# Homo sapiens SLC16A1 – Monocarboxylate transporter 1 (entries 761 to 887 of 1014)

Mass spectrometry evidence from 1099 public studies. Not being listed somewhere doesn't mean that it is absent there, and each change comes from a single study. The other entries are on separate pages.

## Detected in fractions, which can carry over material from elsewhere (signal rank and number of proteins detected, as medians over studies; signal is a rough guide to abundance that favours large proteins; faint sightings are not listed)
- SW480 cells, culture medium	#1300 of 5100 (1 study)
- metastatic melanoma tissue, extracellular vesicles	#1700 of 6000 (1 study)

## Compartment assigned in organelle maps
- plasma membrane	U2OS cells, Flp-In 293 cells, MRC-5 cells, fibroblasts, HFFF2 cells, HCC827 cells, NCI-H322 cells, U251 cells, liver, HEK293 cells, SGBS adipocytes, SGBS preadipocytes, iNeurons, CFBE41o- cells, A549 cells

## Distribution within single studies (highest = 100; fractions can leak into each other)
- biliary tract cancer cell lines 100, upper aerodigestive tract cancer cell lines 88, soft tissue cancer cell lines 70, stomach cancer cell lines 64, down to prostate cancer cell lines 25
- HBMEC/ciB cells plasma membrane 100, hCMEC/D3 cells plasma membrane 81, HBMEC/ciB cells crude membranes 53, hCMEC/D3 cells crude membranes 40
- HCC1937 cells 100, BT-549 cells 77, HCC70 cells 56, HCC1569 cells 41, down to SK-BR-3 cells 22
- HCC38 cells 100, BT-20 cells 88, HCC1143 cells 60, MDA-MB-157 cells 50, down to T47D cells 19
- BT-549 cells 100, HCC1937 cells 94, HCC2157 cells 76, HCC1599 cells 54, down to MDA-MB-453 cells 23
- induced pluripotent stem cells 100, neural progenitor cells 13
- induced pluripotent stem cells 100, embryoid bodies 46, foreskin fibroblasts 36
- induced pluripotent stem cells 100, RKO cells 48, HT-29 cells 25
- embryonic stem cells 100, embryoid bodies 72, foreskin fibroblasts 46
- embryoid bodies 100, embryonic stem cells 74, foreskin fibroblasts 32
- ECRF24 cells 100, Caki-1 cells 79, ACHN cells 64, A-498 cells 40, down to Caki-2 cells 22
- SUP-B15 cells cell surface 100, SEM cells cell surface 77, TOM-1 cells cell surface 61, BV-173 cells cell surface 50, down to EBV B lymphoblastoid cells cell surface 15
- HL-60 cells 100, Kasumi-1 cells 53, PLB-985 cells 51, KG-1 cells 51, down to OCI-AML2 cells 12
- SH-4 cells 100, RPMI-7951 cells 84, A375 cells 76, SK-MEL-3 cells 71, down to G-361 cells 31
- KYSE-270 cells 100, SU.86.86 cells 24, COR-L24 cells 20
- 2102Ep cells 100, embryonic stem cells 89
- PNT2 cells membranes 100, Caco-2 cells membranes 94
- induced pluripotent stem cells 100, HUVEC 8, iPSC-derived endothelial cells 7
- HEK293T cells 100, CAL-33 cells 72, Jurkat cells 44, SK-N-AS cells 44
- HEK293T cells 100, U2OS cells 71, HCT116 cells 62, RPE1 cells 57
- HepG2 cells 100, Huh7 cells 54, PH5CH hepatocytes 53, HuH-6 cells 46, down to Hep3B cells 21
- A431 cells 100, K562 cells 50, NCI-H1975 cells 30, LPS141 cells 29, down to MCF7 cells 1
- MIA PaCa-2 cells 100, HPAC cells 67, AsPC-1 cells 64, SW1990 cells 49, down to Panc 10.05 cells 24
- HepG2 cells 100, PH5CM-LTb1 cells 84, PH5CH-LTm cells 81, Huh7 cells 54, down to Hep3B cells 21
- GIN28 cells membranes 100, GIN8 cells membranes 96, astrocytes membranes 65, GIN31 cells membranes 41
- fractions of neural stem cells: nucleus 100, whole 63, cytosol 40
- MCF-12F cells mitochondria 100, T47D cells mitochondria 9, MDA-MB-231 cells mitochondria 5
- MCF10A cells 100, BT-549 cells 55, MDA-MB-231 cells 2

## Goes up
- human A549 lung carcinoma cells; PRDX6 knockdown vs control siRNA: 1.8-fold (n=3)
- human A673 Ewing sarcoma cells; 3D culture vs 2D adherent culture, control shGFP cells: 1.3-fold (n=3)
- primary B cells isolated from human peripheral blood and cultured; EBV infection (2 days) vs uninfected: 2.7-fold (n=3)
- primary B cells isolated from human peripheral blood and cultured; EBV infection (4 days) vs uninfected: 4.6-fold (n=3)
- primary B cells isolated from human peripheral blood and cultured; EBV infection (7 days) vs uninfected: 5-fold (n=3)
- primary B cells isolated from human peripheral blood and cultured; EBV infection (14 days) vs uninfected: 5.6-fold (n=3)
- primary B cells isolated from human peripheral blood and cultured; EBV infection (28 days) vs uninfected: 5.5-fold (n=3)
- human C3A hepatocellular carcinoma cells; 3D culture vs 2D culture: 2.2-fold (n=3)
- primary human coronary artery endothelial cells cultured for 7 days; 1% O2 vs 20% O2 for 7 days: 1.6-fold (n=5)
- human CRL-1620 brain cancer cells; Plasmax vs DMEM culture medium: quantified only in Plasmax (n=3)
- human CRL-1620 brain cancer cells; Plasmax vs EMEM culture medium: quantified only in Plasmax (n=3)
- extracellular matrix purified from cultured human dermal fibroblasts with inducible shRNA, treated with sorbitol; doxycycline-induced anti-PRSS35 shRNA vs anti-PRSS35 shRNA without doxycycline (DMSO): 2-fold (n=3)
- human neural stem cells differentiated in culture for 14 days vs human neural stem cells in culture; 14 days of differentiation (PBS) vs undifferentiated: 1.9-fold (n=3)
- human neocortex-derived neuroepithelial stem cell cultures; 30 days of differentiation vs undifferentiated stem cells: 3.1-fold (n=3)
- human neocortex-derived neuroepithelial stem cell cultures; 60 days of differentiation vs undifferentiated stem cells: 3.5-fold (n=3)
- human neocortex-derived neuroepithelial stem cell cultures; 90 days of differentiation vs undifferentiated stem cells: 2.7-fold (n=3)
- human neocortex-derived neuroepithelial stem cell cultures; 120 days of differentiation vs undifferentiated stem cells: 3.7-fold (n=2)
- embryoid bodies differentiated from human HS980 embryonic stem cells vs human HS980 embryonic stem cells; embryoid body differentiation vs undifferentiated stem cells: 1.3-fold (n=3)
- FACS-sorted erythroid cells from in vitro differentiation of human CD34+ hematopoietic stem and progenitor cells; orthochromatic stage vs polychromatophilic stage: 2.2-fold (n=4)
- laser-microdissected epithelial cells from human fallopian tube lesions and high-grade serous carcinoma; invasive carcinoma vs FOXJ1-negative epithelium: 2.1-fold (n=6)
- patient-derived GNS166 glioma stem cells cultured as adherent neural stem cell cultures; 5 µM FRB44 vs untreated: 1.9-fold (n=4)
- patient-derived GNS166 glioma stem cells cultured as adherent neural stem cell cultures; 5 µM FRB56 vs untreated: 1.6-fold (n=4)
- extracellular vesicles from human HEK-293T cells; TSPAN2 overexpression vs CD63 overexpression: 1.6-fold (n=3)
- lysosomes purified from human HEK293T cells; LYSET knockout vs wild type: 2.6-fold (n=3)
- human Hep3B hepatoma cells with endogenous PNPLA3 (HiBiT-tagged); PNPLA3-I148M vs wild-type PNPLA3: 1.4-fold (n=8)
- human induced pluripotent stem cells undergoing hepatogenic differentiation; day 12 of hepatogenic differentiation vs day 0 undifferentiated: 1.8-fold (n=4)
- 3D spheroids of primary human hepatocytes; elafibranor (5x Cmax, 7 days) vs DMSO vehicle: 2.1-fold (n=5)
- human induced pluripotent stem cells 201B7 vs human dermal fibroblasts HDF1388 in culture; iPSC 201B7 vs parental dermal fibroblasts: 3.3-fold (n=3)
- laser-microdissected inner epidermis (excluding stratum corneum) of human skin biopsies; lesional psoriasis skin vs healthy control skin: 1.9-fold (n=8)
- human iPSC-derived (KOLF2.1J) neurons differentiated for 21 days; H1N1 (MOI 5, 5 days) vs mock infection: 1.5-fold (n=3)
- human Ff-I01 iPSCs differentiated into hepatocyte-like cells in 2D culture; day 17 of differentiation vs day 0 iPSCs: 1.5-fold (n=2)
- human K029A melanoma cells; chronic BRAF-inhibitor resistant vs parental, both DMSO-treated: 2.8-fold (n=3)
- human K562 cells with SNORD91A gene inactivated; PMA vs untreated, in SNORD91A-inactivated cells: 1.7-fold (n=4)
- immortalized human KM155C25 skeletal muscle satellite cells; differentiation day 1 (24 h) vs proliferating myoblasts (day -1): 1.4-fold (n=3)
- immortalized human KM155C25 skeletal muscle satellite cells; differentiation day 2 (48 h) vs proliferating myoblasts (day -1): 1.3-fold (n=3)
- immortalized human KM155C25 skeletal muscle satellite cells; differentiation day 3 (72 h) vs proliferating myoblasts (day -1): 1.3-fold (n=3)
- immortalized human KM155C25 skeletal muscle satellite cells; differentiation day 4 (96 h) vs proliferating myoblasts (day -1): 1.3-fold (n=3)
- fresh-frozen tumour tissue from patients with liver or bile duct cancers; hepatocellular carcinoma vs intrahepatic cholangiocarcinoma on normal liver: 6.6-fold (n=6)
- human LNCaP prostate cancer cells vs human RWPE-1 benign prostate epithelial cells; LNCaP prostate cancer cells vs benign RWPE-1 cells, both in MEM: 1.6-fold (n=3)
- early-stage non-small cell lung cancer tumours; squamous cell carcinoma vs adenocarcinoma: 2.1-fold (n=32)
- early-stage non-small cell lung cancer tumours; large cell carcinoma vs adenocarcinoma: 1.4-fold (n=22)
- early-stage non-small cell lung cancer tumours; large cell neuroendocrine carcinoma vs adenocarcinoma: 1.3-fold (n=10)
- primary non-small cell lung tumours from patients; squamous cell carcinoma vs adenocarcinoma: 3.7-fold (n=24)
- monocyte-derived myeloid cells from healthy human blood donors; CAF-induced MDSC vs immature dendritic cells: 1.6-fold (n=3)
- human NCI-H1944 lung adenocarcinoma cells; IFN-γ (48 h) vs no IFN-γ, both with negative control siRNA: 1.3-fold (n=3)
- hSYN1::dTomato-positive cells FACS-sorted from telencephalic organoids grown from human H9 dual reporter stem cells; day 120 vs day 40 in hSYN1::dTomato+ neurons: 1.3-fold (n=3)
- human PANC-1 pancreatic cancer cells; RMC-7977 (168 h) vs DMSO: 1.5-fold (n=3)
- human RWPE-1 benign prostate epithelial cells; KSFM vs MEM culture medium in RWPE-1 cells: 1.5-fold (n=3)
- in vitro differentiated human SGBS adipocytes; 10 µM TBBPA vs DMSO (8 days): 2.3-fold (n=4)
- in vitro differentiated human SGBS adipocytes; 10 µM TCBPA vs DMSO (8 days): 1.5-fold (n=4)
- human SH-SY5Y neuroblastoma cells; differentiation for 10 days vs undifferentiated, wild type: 2.2-fold (n=3)
- full-thickness skin biopsies from leg wounds of healthy older adults; 2 days after wounding vs 1 day after wounding: 1.6-fold (n=14)
- full-thickness skin biopsies from leg wounds of healthy older adults; 7 days after wounding vs 1 day after wounding: 2.2-fold (n=14)
- patient-derived SU-DIPGXIII diffuse midline glioma cells; FB23-2 (8 µM, 24 h) vs DMSO: 1.8-fold (n=3)
- human SW620 colorectal adenocarcinoma cells vs human SW480 colorectal adenocarcinoma cells; SW620 vs SW480 cells: 1.5-fold (n=3)
- culture supernatant of human THP-1 cells; TNF plus cycloheximide (4 h) vs before treatment: 3.2-fold (n=4)
- PMA-differentiated human THP-1 macrophages; MVA infection (12 h) vs mock-infected (12 h): 1.6-fold (n=2)
- PMA-differentiated human THP-1 macrophages; MVA infection with cytosine arabinoside (12 h) vs mock-infected (12 h): 1.4-fold (n=2)
- extracellular vesicles from human U266 multiple myeloma cells vs extracellular vesicles from human MM.1s multiple myeloma cells; U266 EVs vs MM.1s EVs: 2-fold (n=3)

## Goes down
- human A549 lung adenocarcinoma cells pre-treated with interferon alpha; RTCB knockout vs non-targeting control, both pre-treated with interferon alpha: 1.9-fold (n=4)
- extracellular vesicles isolated from human amniotic fluid; term vs second trimester gestation: 2.6-fold (n=6)
- ascending colon biopsies from pediatric patients; Crohn's disease affected area vs control: 2.9-fold (n=32)
- ascending colon biopsies from pediatric patients; ulcerative colitis affected area vs control: 1.9-fold (n=30)
- primary normal human bronchial epithelial cells (NHBE) grown in culture; SARS-CoV-2 infection vs mock, both vehicle-treated: 1.7-fold (n=6)
- human BT-549 breast cancer cells vs human MCF-10A breast epithelial cells; BT-549 triple-negative breast cancer cells vs non-tumorigenic MCF-10A cells: 1.6-fold (n=9)
- engineered cardiac microtissues from human embryonic stem cell-derived cardiomyocytes and fibroblasts; hESC-macrophage engraftment vs no macrophages, day 3: 1.5-fold (n=7)
- human cerebral organoids derived from stem cells; day 25 vs day 0 of differentiation: 1.5-fold (n=4)
- human cerebral organoids derived from stem cells; day 43 vs day 0 of differentiation: 2.7-fold (n=4)
- human cerebral organoids derived from stem cells; day 70 vs day 0 of differentiation: 3.4-fold (n=4)
- human cerebral organoids derived from stem cells; day 120 vs day 0 of differentiation: 3.5-fold (n=4)
- human CHLA-25 Ewing sarcoma cells with doxycycline-inducible EWSR1-ERG shRNA; doxycycline-induced EWSR1-ERG knockdown vs untreated: 1.6-fold (n=3)
- extracellular vesicles isolated from the interstitium of human colon tissue; colon tumour vs non-tumour mucosa: 4.4-fold (n=10)
- colon mucosa from surgical resections of humans; inflamed Crohn's disease vs non-IBD control: 3-fold (n=8)
- colorectal cancer patient-derived organoid cells expanded in culture; interferon gamma (600 ng/ml, 48 h) vs DMSO vehicle control: 1.5-fold (n=3)
- colorectal adenocarcinoma tissue of colorectal cancer patients vs colonic mucosa of colorectal cancer patients; colorectal adenocarcinoma vs matched benign colonic mucosa: 1.7-fold (n=15)
- embryoid bodies differentiated from human hi12 iPSCs vs human hi12 induced pluripotent stem cells; embryoid bodies vs iPSCs: 2.2-fold (n=3)
- embryoid bodies differentiated from human H9 embryonic stem cells vs human H9 embryonic stem cells; embryoid body differentiation vs undifferentiated stem cells: 1.4-fold (n=3)
- esophageal biopsies from humans; Barrett's esophagus vs normal esophagus: 4.5-fold (n=5)
- human EW-3 Ewing sarcoma cells with doxycycline-inducible EWSR1-ERG shRNA; doxycycline-induced EWSR1-ERG knockdown vs untreated: 1.6-fold (n=3)
- human GSC456 glioblastoma stem cells; YRDC knockdown vs control knockdown, both in high threonine medium: 1.3-fold (n=4)
- human HEK293 cells; formalin fixation vs fresh-frozen, 120 min heat incubation: 2.3-fold (n=4)
- human HFFF-TERT fibroblasts, cell-surface glycoprotein enrichment; vaccinia virus infection (18 h) vs mock: 2-fold (n=2)
- cell surface of human HF-TERT fibroblasts infected with HCMV for 72 h; HCMV lacking UL148 and UL148D vs wild-type HCMV: 1.9-fold (n=2)
- human HL-60 acute myeloid leukemia cells; venetoclax-azacitidine resistant subline vs parental: 1.7-fold (n=4)
- induced hepatocytes differentiated from human iPSCs in culture vs human induced pluripotent stem cells; induced hepatocytes vs iPSCs, both control: 1.6-fold (n=5)
- human hiPSC-derived Ngn2-induced neurons vs human hiPSCs; Ngn2-induced neurons (18 days) vs hiPSCs: 4.2-fold (n=2)
- H9 human embryonic stem cells differentiating into induced neurons by NGN2 induction; day 2 vs day 0 of neuronal differentiation: 1.4-fold (n=2)
- H9 human embryonic stem cells differentiating into induced neurons by NGN2 induction; day 4 vs day 0 of neuronal differentiation: 1.8-fold (n=2)
- H9 human embryonic stem cells differentiating into induced neurons by NGN2 induction; day 6 vs day 0 of neuronal differentiation: 1.6-fold (n=2)
- H9 human embryonic stem cells differentiating into induced neurons by NGN2 induction; day 8 vs day 0 of neuronal differentiation: 2.4-fold (n=2); this study has 2 more such comparisons
- human iPSC-derived NGN2-induced glial-free excitatory neurons (igNeurons) differentiated from iPSCs; 9 days of differentiation vs undifferentiated iPSCs: 3-fold (n=3)
- human iPSC-derived NGN2-induced glial-free excitatory neurons (igNeurons) differentiated from iPSCs; day 40 neurons vs undifferentiated iPSCs: 8.6-fold (n=3)
- human iPSC-derived cells carrying doxycycline-inducible NGN2, cultured feeder-free; day 7 of neuronal induction vs undifferentiated iPSCs: 3.5-fold (n=3)
- human iPSC-derived cells carrying doxycycline-inducible NGN2, cultured feeder-free; day 14 of neuronal induction vs undifferentiated iPSCs: 3.3-fold (n=3)
- small extracellular vesicles from the supernatant of human iPSC-derived astrocytes; JC polyomavirus infection (day 14) vs mock infection: 1.7-fold (n=4)
- small extracellular vesicles from the supernatant of human iPSC-derived astrocytes; JC polyomavirus infection (day 21) vs mock infection: 2-fold (n=4)